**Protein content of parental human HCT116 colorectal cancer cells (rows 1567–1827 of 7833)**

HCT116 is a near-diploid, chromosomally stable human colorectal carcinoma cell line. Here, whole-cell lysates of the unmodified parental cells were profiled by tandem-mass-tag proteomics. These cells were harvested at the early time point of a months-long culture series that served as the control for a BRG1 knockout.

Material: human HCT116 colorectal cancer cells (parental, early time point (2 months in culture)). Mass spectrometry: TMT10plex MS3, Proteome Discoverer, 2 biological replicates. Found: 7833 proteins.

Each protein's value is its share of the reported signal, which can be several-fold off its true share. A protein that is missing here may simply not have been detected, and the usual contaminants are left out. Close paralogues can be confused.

1567. MAPT Microtubule-associated protein tau [P10636] — 0.018%
1568. AGK Acylglycerol kinase, mitochondrial [Q53H12] — 0.018%
1569. GTF2F1 General transcription factor IIF subunit 1 [P35269] — 0.018%
1570. SETX Probable helicase senataxin [Q7Z333] — 0.018%
1571. TIMM50 Mitochondrial import inner membrane translocase subunit TIM50 [Q3ZCQ8] — 0.018%
1572. ABCC1 Multidrug resistance-associated protein 1 [P33527] — 0.018%
1573. CLTB Clathrin light chain B [P09497] — 0.018%
1574. MTPN Myotrophin [P58546] — 0.018%
1575. MISP Mitotic interactor and substrate of PLK1 [Q8IVT2] — 0.018%
1576. RBBP4 Histone-binding protein RBBP4 [Q09028] — 0.018%
1577. LSM6 U6 snRNA-associated Sm-like protein LSm6 [P62312] — 0.018%
1578. EIF4H Eukaryotic translation initiation factor 4H [Q15056] — 0.018%
1579. H1-2 Histone H1.2 [P16403] — 0.018%
1580. VDAC3 Non-selective voltage-gated ion channel VDAC3 [Q9Y277] — 0.018%
1581. KDM1A Lysine-specific histone demethylase 1A [O60341] — 0.018%
1582. UBR2 E3 ubiquitin-protein ligase UBR2 [Q8IWV8] — 0.018%
1583. CWC15 Spliceosome-associated protein CWC15 homolog [Q9P013] — 0.018%
1584. BAZ1A Bromodomain adjacent to zinc finger domain protein 1A [Q9NRL2] — 0.017%
1585. CPSF3 Cleavage and polyadenylation specificity factor subunit 3 [Q9UKF6] — 0.017%
1586. FOXK1 Forkhead box protein K1 [P85037] — 0.017%
1587. ACTL6A Actin-like protein 6A [O96019] — 0.017%
1588. ECE1 Endothelin-converting enzyme 1 [P42892] — 0.017%
1589. GNL3L Guanine nucleotide-binding protein-like 3-like protein [Q9NVN8] — 0.017%
1590. CFL2 Cofilin-2 [Q9Y281] — 0.017%
1591. LLGL2 LLGL scribble cell polarity complex component 2 [Q6P1M3] — 0.017%
1592. RPTOR Regulatory-associated protein of mTOR [Q8N122] — 0.017%
1593. KHDRBS1 KH domain-containing, RNA-binding, signal transduction-associated protein 1 [Q07666] — 0.017%
1594. ECHS1 Enoyl-CoA hydratase, mitochondrial [P30084] — 0.017%
1595. TRMT1 tRNA (guanine(26)-N(2))-dimethyltransferase [Q9NXH9] — 0.017%
1596. NIT2 Omega-amidase NIT2 [Q9NQR4] — 0.017%
1597. MRPL37 Large ribosomal subunit protein mL37 [Q9BZE1] — 0.017%
1598. DHX36 ATP-dependent DNA/RNA helicase DHX36 [Q9H2U1] — 0.017%
1599. DFFA DNA fragmentation factor subunit alpha [O00273] — 0.017%
1600. SACM1L Phosphatidylinositol-3-phosphatase SAC1 [Q9NTJ5] — 0.017%
1601. RTF1 RNA polymerase-associated protein RTF1 homolog [Q92541] — 0.017%
1602. VPS13C Intermembrane lipid transfer protein VPS13C [Q709C8] — 0.017%
1603. MAD2L1 Mitotic spindle assembly checkpoint protein MAD2A [Q13257] — 0.017%
1604. MTPAP Poly(A) RNA polymerase, mitochondrial [Q9NVV4] — 0.017%
1605. ESYT2 Extended synaptotagmin-2 [A0FGR8] — 0.017%
1606. CYB5R3 NADH-cytochrome b5 reductase 3 [P00387] — 0.017%
1607. AGO2 Protein argonaute-2 [Q9UKV8] — 0.017%
1608. MRPS2 Small ribosomal subunit protein uS2m [Q9Y399] — 0.017%
1609. SCARB1 Scavenger receptor class B member 1 [Q8WTV0] — 0.017%
1610. RPL19 Large ribosomal subunit protein eL19 [P84098] — 0.017%
1611. UQCRFS1 Cytochrome b-c1 complex subunit Rieske, mitochondrial [P47985] — 0.017%
1612. TIAL1 Nucleolysin TIAR [Q01085] — 0.017%
1613. PFDN1 Prefoldin subunit 1 [O60925] — 0.017%
1614. UBE2H Ubiquitin-conjugating enzyme E2 H [P62256] — 0.017%
1615. SMARCE1 SWI/SNF-related matrix-associated actin-dependent regulator of chromatin subfamily E member 1 [Q969G3] — 0.017%
1616. ECHDC1 Ethylmalonyl-CoA decarboxylase [Q9NTX5] — 0.017%
1617. TRIP11 Thyroid receptor-interacting protein 11 [Q15643] — 0.017%
1618. NAPG Gamma-soluble NSF attachment protein [Q99747] — 0.017%
1619. AP2A2 AP-2 complex subunit alpha-2 [O94973] — 0.017%
1620. DDX49 Probable ATP-dependent RNA helicase DDX49 [Q9Y6V7] — 0.017%
1621. ZYX Zyxin [Q15942] — 0.017%
1622. SEC24C Protein transport protein Sec24C [P53992] — 0.017%
1623. AKAP8 A-kinase anchor protein 8 [O43823] — 0.017%
1624. PIN4 Peptidyl-prolyl cis-trans isomerase NIMA-interacting 4 [Q9Y237] — 0.017%
1625. DYNC1LI2 Cytoplasmic dynein 1 light intermediate chain 2 [O43237] — 0.017%
1626. NDUFV2 NADH dehydrogenase [ubiquinone] flavoprotein 2, mitochondrial [P19404] — 0.017%
1627. EIF2AK2 Interferon-induced, double-stranded RNA-activated protein kinase [P19525] — 0.017%
1628. ARHGDIA Rho GDP-dissociation inhibitor 1 [P52565] — 0.017%
1629. NCLN BOS complex subunit NCLN [Q969V3] — 0.017%
1630. U2AF1 Splicing factor U2AF 35 kDa subunit [Q01081] — 0.017%
1631. RAB1A Ras-related protein Rab-1A [P62820] — 0.017%
1632. MED12 Mediator of RNA polymerase II transcription subunit 12 [Q93074] — 0.017%
1633. SYNE2 Nesprin-2 [Q8WXH0] — 0.017%
1634. PKN1 Serine/threonine-protein kinase N1 [Q16512] — 0.017%
1635. TRIP13 Pachytene checkpoint protein 2 homolog [Q15645] — 0.017%
1636. MTCH2 Mitochondrial carrier homolog 2 [Q9Y6C9] — 0.017%
1637. ARHGEF2 Rho guanine nucleotide exchange factor 2 [Q92974] — 0.017%
1638. LIMS1 LIM and senescent cell antigen-like-containing domain protein 1 [P48059] — 0.017%
1639. SERPINB5 Serpin B5 [P36952] — 0.017%
1640. HADH Hydroxyacyl-coenzyme A dehydrogenase, mitochondrial [Q16836] — 0.017%
1641. CUL2 Cullin-2 [Q13617] — 0.017%
1642. DIP2B Disco-interacting protein 2 homolog B [Q9P265] — 0.017%
1643. LUC7L2 Putative RNA-binding protein Luc7-like 2 [Q9Y383] — 0.017%
1644. TERF2IP Telomeric repeat-binding factor 2-interacting protein 1 [Q9NYB0] — 0.017%
1645. OAS3 2'-5'-oligoadenylate synthase 3 [Q9Y6K5] — 0.017%
1646. RCL1 RNA 3'-terminal phosphate cyclase-like protein [Q9Y2P8] — 0.017%
1647. IPO11 Importin-11 [Q9UI26] — 0.017%
1648. EXOC5 Exocyst complex component 5 [O00471] — 0.017%
1649. FECH Ferrochelatase, mitochondrial [P22830] — 0.017%
1650. CYFIP1 Cytoplasmic FMR1-interacting protein 1 [Q7L576] — 0.017%
1651. EEF1E1 Eukaryotic translation elongation factor 1 epsilon-1 [O43324] — 0.017%
1652. GRHPR Glyoxylate reductase/hydroxypyruvate reductase [Q9UBQ7] — 0.017%
1653. COX7C Cytochrome c oxidase subunit 7C, mitochondrial [P15954] — 0.017%
1654. GOPC Golgi-associated PDZ and coiled-coil motif-containing protein [Q9HD26] — 0.017%
1655. HCCS Holocytochrome c-type synthase [P53701] — 0.017%
1656. SEC23B Protein transport protein Sec23B [Q15437] — 0.017%
1657. PALS2 Protein PALS2 [Q9NZW5] — 0.017%
1658. SLC38A1 Sodium-coupled neutral amino acid symporter 1 [Q9H2H9] — 0.017%
1659. BRD2 Bromodomain-containing protein 2 [P25440] — 0.017%
1660. CSNK2B Casein kinase II subunit beta [P67870] — 0.017%
1661. ATP6V1B2 V-type proton ATPase subunit B, brain isoform [P21281] — 0.017%
1662. NANS N-acetylneuraminate-9-phosphate synthase [Q9NR45] — 0.017%
1663. STXBP2 Syntaxin-binding protein 2 [Q15833] — 0.017%
1664. BAZ2A Bromodomain adjacent to zinc finger domain protein 2A [Q9UIF9] — 0.017%
1665. VCPIP1 Deubiquitinating protein VCPIP1 [Q96JH7] — 0.017%
1666. LARS2 Leucine--tRNA ligase, mitochondrial [Q15031] — 0.017%
1667. CSRP1 Cysteine and glycine-rich protein 1 [P21291] — 0.017%
1668. CHMP2B Charged multivesicular body protein 2b [Q9UQN3] — 0.017%
1669. TOMM40 Mitochondrial import receptor subunit TOM40 homolog [O96008] — 0.017%
1670. VASP Vasodilator-stimulated phosphoprotein [P50552] — 0.017%
1671. CYCS Cytochrome c [P99999] — 0.017%
1672. GSN Gelsolin [P06396] — 0.017%
1673. TEX10 Testis-expressed protein 10 [Q9NXF1] — 0.017%
1674. AGPAT5 1-acyl-sn-glycerol-3-phosphate acyltransferase epsilon [Q9NUQ2] — 0.016%
1675. RAB11B Ras-related protein Rab-11B [Q15907] — 0.016%
1676. GNA13 Guanine nucleotide-binding protein subunit alpha-13 [Q14344] — 0.016%
1677. XRCC4 DNA repair protein XRCC4 [Q13426] — 0.016%
1678. PPP3CA Protein phosphatase 3 catalytic subunit alpha [Q08209] — 0.016%
1679. POLDIP2 Polymerase delta-interacting protein 2 [Q9Y2S7] — 0.016%
1680. UBE4A Ubiquitin conjugation factor E4 A [Q14139] — 0.016%
1681. IST1 IST1 homolog [P53990] — 0.016%
1682. PRIM1 DNA primase small subunit [P49642] — 0.016%
1683. ATAD3A ATPase family AAA domain-containing protein 3A [Q9NVI7] — 0.016%
1684. LAMP1 Lysosome-associated membrane glycoprotein 1 [P11279] — 0.016%
1685. BANF1 Barrier-to-autointegration factor [O75531] — 0.016%
1686. SEC16A Protein transport protein Sec16A [O15027] — 0.016%
1687. KIF22 Kinesin-like protein KIF22 [Q14807] — 0.016%
1688. TXNDC12 Thioredoxin domain-containing protein 12 [O95881] — 0.016%
1689. MRPL15 Large ribosomal subunit protein uL15m [Q9P015] — 0.016%
1690. TJP2 Tight junction protein 2 [Q9UDY2] — 0.016%
1691. MYO9B Unconventional myosin-IXb [Q13459] — 0.016%
1692. ARMC6 Armadillo repeat-containing protein 6 [Q6NXE6] — 0.016%
1693. SEC63 Translocation protein SEC63 homolog [Q9UGP8] — 0.016%
1694. RABGGTA Geranylgeranyl transferase type-2 subunit alpha [Q92696] — 0.016%
1695. RBP1 Retinol-binding protein 1 [P09455] — 0.016%
1696. WRNIP1 ATPase WRNIP1 [Q96S55] — 0.016%
1697. EHBP1L1 EH domain-binding protein 1-like protein 1 [Q8N3D4] — 0.016%
1698. AMPD2 AMP deaminase 2 [Q01433] — 0.016%
1699. CUL5 Cullin-5 [Q93034] — 0.016%
1700. PPP1R8 Nuclear inhibitor of protein phosphatase 1 [Q12972] — 0.016%
1701. CLNS1A Methylosome subunit pICln [P54105] — 0.016%
1702. XPOT Exportin-T [O43592] — 0.016%
1703. LMAN1 Protein ERGIC-53 [P49257] — 0.016%
1704. MRPS7 Small ribosomal subunit protein uS7m [Q9Y2R9] — 0.016%
1705. CD151 CD151 antigen [P48509] — 0.016%
1706. CPSF2 Cleavage and polyadenylation specificity factor subunit 2 [Q9P2I0] — 0.016%
1707. TACC1 Transforming acidic coiled-coil-containing protein 1 [O75410] — 0.016%
1708. PELO Protein pelota homolog [Q9BRX2] — 0.016%
1709. DNAJC11 DnaJ homolog subfamily C member 11 [Q9NVH1] — 0.016%
1710. TFB2M Dimethyladenosine transferase 2, mitochondrial [Q9H5Q4] — 0.016%
1711. TFG Protein TFG [Q92734] — 0.016%
1712. PTPA Serine/threonine-protein phosphatase 2A activator [Q15257] — 0.016%
1713. CDC42BPB Serine/threonine-protein kinase MRCK beta [Q9Y5S2] — 0.016%
1714. CLPB Mitochondrial disaggregase [Q9H078] — 0.016%
1715. GYS1 Glycogen [starch] synthase, muscle [P13807] — 0.016%
1716. MARCKS Myristoylated alanine-rich C-kinase substrate [P29966] — 0.016%
1717. TBC1D4 TBC1 domain family member 4 [O60343] — 0.016%
1718. TPD52 Tumor protein D52 [P55327] — 0.016%
1719. LSM14A Protein LSM14 homolog A [Q8ND56] — 0.016%
1720. M6PR Cation-dependent mannose-6-phosphate receptor [P20645] — 0.016%
1721. CC2D1A Coiled-coil and C2 domain-containing protein 1A [Q6P1N0] — 0.016%
1722. F11R Junctional adhesion molecule A [Q9Y624] — 0.016%
1723. UBA3 NEDD8-activating enzyme E1 catalytic subunit [Q8TBC4] — 0.016%
1724. RPS28 Small ribosomal subunit protein eS28 [P62857] — 0.016%
1725. GATD3 Glutamine amidotransferase-like class 1 domain-containing protein 3, mitochondrial [P0DPI2] — 0.016%
1726. WDR12 Ribosome biogenesis protein WDR12 [Q9GZL7] — 0.016%
1727. NOL10 Nucleolar protein 10 [Q9BSC4] — 0.016%
1728. WDR44 WD repeat-containing protein 44 [Q5JSH3] — 0.016%
1729. MYO1D Unconventional myosin-Id [O94832] — 0.016%
1730. RBM34 RNA-binding protein 34 [P42696] — 0.016%
1731. BIN1 Myc box-dependent-interacting protein 1 [O00499] — 0.016%
1732. LYPLA1 Acyl-protein thioesterase 1 [O75608] — 0.016%
1733. GLS Glutaminase kidney isoform, mitochondrial [O94925] — 0.016%
1734. PLOD1 Procollagen-lysine,2-oxoglutarate 5-dioxygenase 1 [Q02809] — 0.016%
1735. CBX1 Chromobox protein homolog 1 [P83916] — 0.016%
1736. DHRS7 Dehydrogenase/reductase SDR family member 7 [Q9Y394] — 0.016%
1737. NOC4L Nucleolar complex protein 4 homolog [Q9BVI4] — 0.016%
1738. PPP6C Serine/threonine-protein phosphatase 6 catalytic subunit [O00743] — 0.016%
1739. RABGGTB Geranylgeranyl transferase type-2 subunit beta [P53611] — 0.016%
1740. ANAPC7 Anaphase-promoting complex subunit 7 [Q9UJX3] — 0.016%
1741. EMC8 ER membrane protein complex subunit 8 [O43402] — 0.016%
1742. PPP1R9B Neurabin-2 [Q96SB3] — 0.016%
1743. MRPS35 Small ribosomal subunit protein mS35 [P82673] — 0.016%
1744. GOLGA2 Golgin subfamily A member 2 [Q08379] — 0.016%
1745. CRABP2 Cellular retinoic acid-binding protein 2 [P29373] — 0.016%
1746. PRRC2B Protein PRRC2B [Q5JSZ5] — 0.016%
1747. H2BC5 Histone H2B type 1-D [P58876] — 0.016%, detected in 1 of 2
1748. TBC1D15 TBC1 domain family member 15 [Q8TC07] — 0.016%
1749. UFD1 Ubiquitin recognition factor in ER-associated degradation protein 1 [Q92890] — 0.016%
1750. COA7 Cytochrome c oxidase assembly factor 7 [Q96BR5] — 0.016%
1751. TERF2 Telomeric repeat-binding factor 2 [Q15554] — 0.016%
1752. PKN2 Serine/threonine-protein kinase N2 [Q16513] — 0.016%
1753. HSPA14 Heat shock 70 kDa protein 14 [Q0VDF9] — 0.016%
1754. REXO2 Oligoribonuclease, mitochondrial [Q9Y3B8] — 0.016%
1755. PIK3R4 Phosphoinositide 3-kinase regulatory subunit 4 [Q99570] — 0.016%
1756. SNX9 Sorting nexin-9 [Q9Y5X1] — 0.016%
1757. WTAP Pre-mRNA-splicing regulator WTAP [Q15007] — 0.016%
1758. LEO1 RNA polymerase-associated protein LEO1 [Q8WVC0] — 0.016%
1759. CDC123 Translation initiation factor eIF2 assembly protein [O75794] — 0.016%
1760. POLR1E DNA-directed RNA polymerase I subunit RPA49 [Q9GZS1] — 0.016%
1761. GGCT Gamma-glutamylcyclotransferase [O75223] — 0.016%
1762. SSBP1 Single-stranded DNA-binding protein, mitochondrial [Q04837] — 0.016%
1763. SH3PXD2B SH3 and PX domain-containing protein 2B [A1X283] — 0.016%
1764. OCIAD1 OCIA domain-containing protein 1 [Q9NX40] — 0.016%
1765. PTPN6 Tyrosine-protein phosphatase non-receptor type 6 [P29350] — 0.016%
1766. SCAF8 SR-related and CTD-associated factor 8 [Q9UPN6] — 0.016%
1767. H2AX Histone H2AX [P16104] — 0.016%
1768. TRMT6 tRNA (adenine(58)-N(1))-methyltransferase non-catalytic subunit TRM6 [Q9UJA5] — 0.016%
1769. SDHB Succinate dehydrogenase [ubiquinone] iron-sulfur subunit, mitochondrial [P21912] — 0.016%
1770. COIL Coilin [P38432] — 0.016%
1771. SERPINB6 Serpin B6 [P35237] — 0.016%
1772. SNX3 Sorting nexin-3 [O60493] — 0.016%
1773. LSM2 U6 snRNA-associated Sm-like protein LSm2 [Q9Y333] — 0.016%
1774. RHEB GTP-binding protein Rheb [Q15382] — 0.015%
1775. SPINT2 Kunitz-type protease inhibitor 2 [O43291] — 0.015%
1776. RAD21 Double-strand-break repair protein rad21 homolog [O60216] — 0.015%
1777. NUP62 Nuclear pore glycoprotein p62 [P37198] — 0.015%
1778. WDR18 WD repeat-containing protein 18 [Q9BV38] — 0.015%
1779. PBRM1 Protein polybromo-1 [Q86U86] — 0.015%
1780. SPTLC1 Serine palmitoyltransferase 1 [O15269] — 0.015%
1781. PRDX4 Peroxiredoxin-4 [Q13162] — 0.015%
1782. IMPDH1 Inosine-5'-monophosphate dehydrogenase 1 [P20839] — 0.015%
1783. ARMT1 Damage-control phosphatase ARMT1 [Q9H993] — 0.015%
1784. SUGP1 SURP and G-patch domain-containing protein 1 [Q8IWZ8] — 0.015%
1785. RBM8A RNA-binding protein 8A [Q9Y5S9] — 0.015%
1786. ASL Argininosuccinate lyase [P04424] — 0.015%
1787. TRNT1 CCA tRNA nucleotidyltransferase 1, mitochondrial [Q96Q11] — 0.015%
1788. LEMD3 Inner nuclear membrane protein Man1 [Q9Y2U8] — 0.015%
1789. MRPL47 Large ribosomal subunit protein uL29m [Q9HD33] — 0.015%
1790. FERMT2 Fermitin family homolog 2 [Q96AC1] — 0.015%
1791. URB2 Unhealthy ribosome biogenesis protein 2 homolog [Q14146] — 0.015%
1792. EIF4E Eukaryotic translation initiation factor 4E [P06730] — 0.015%
1793. ARF4 ADP-ribosylation factor 4 [P18085] — 0.015%
1794. AQR RNA helicase aquarius [O60306] — 0.015%
1795. RPS6KA1 Ribosomal protein S6 kinase alpha-1 [Q15418] — 0.015%
1796. SFSWAP Splicing factor, suppressor of white-apricot homolog [Q12872] — 0.015%
1797. NUCB2 Nucleobindin-2 [P80303] — 0.015%
1798. CDC23 Cell division cycle protein 23 homolog [Q9UJX2] — 0.015%
1799. BOD1L1 Biorientation of chromosomes in cell division protein 1-like 1 [Q8NFC6] — 0.015%
1800. SEC22B Vesicle-trafficking protein SEC22b [O75396] — 0.015%
1801. CPNE1 Copine-1 [Q99829] — 0.015%
1802. PPIF Peptidyl-prolyl cis-trans isomerase F, mitochondrial [P30405] — 0.015%
1803. PLOD3 Multifunctional procollagen lysine hydroxylase and glycosyltransferase LH3 [O60568] — 0.015%
1804. ELOA Elongin-A [Q14241] — 0.015%
1805. DBNL Drebrin-like protein [Q9UJU6] — 0.015%
1806. HIBCH 3-hydroxyisobutyryl-CoA hydrolase, mitochondrial [Q6NVY1] — 0.015%
1807. SRSF6 Serine/arginine-rich splicing factor 6 [Q13247] — 0.015%
1808. SEC24B Protein transport protein Sec24B [O95487] — 0.015%
1809. MGME1 Mitochondrial genome maintenance exonuclease 1 [Q9BQP7] — 0.015%
1810. GPATCH8 G patch domain-containing protein 8 [Q9UKJ3] — 0.015%
1811. RAD23A UV excision repair protein RAD23 homolog A [P54725] — 0.015%
1812. FKBP9 Peptidyl-prolyl cis-trans isomerase FKBP9 [O95302] — 0.015%
1813. NAXE NAD(P)H-hydrate epimerase [Q8NCW5] — 0.015%
1814. RPS14 Small ribosomal subunit protein uS11 [P62263] — 0.015%
1815. AIP AH receptor-interacting protein [O00170] — 0.015%
1816. HSD17B12 Very-long-chain 3-oxoacyl-CoA reductase [Q53GQ0] — 0.015%
1817. USP8 Ubiquitin carboxyl-terminal hydrolase 8 [P40818] — 0.015%
1818. LYPLA2 Acyl-protein thioesterase 2 [O95372] — 0.015%
1819. RIOX2 Ribosomal oxygenase 2 [Q8IUF8] — 0.015%
1820. MYO18A Unconventional myosin-XVIIIa [Q92614] — 0.015%
1821. ELP3 Elongator complex protein 3 [Q9H9T3] — 0.015%
1822. SLC38A10 Solute carrier family 38 member 10 [Q9HBR0] — 0.015%
1823. PUM1 Pumilio homolog 1 [Q14671] — 0.015%
1824. RBBP5 Retinoblastoma-binding protein 5 [Q15291] — 0.015%
1825. MAP1B Microtubule-associated protein 1B [P46821] — 0.015%
1826. TFIP11 Tuftelin-interacting protein 11 [Q9UBB9] — 0.015%
1827. STAT3 Signal transducer and activator of transcription 3 [P40763] — 0.015%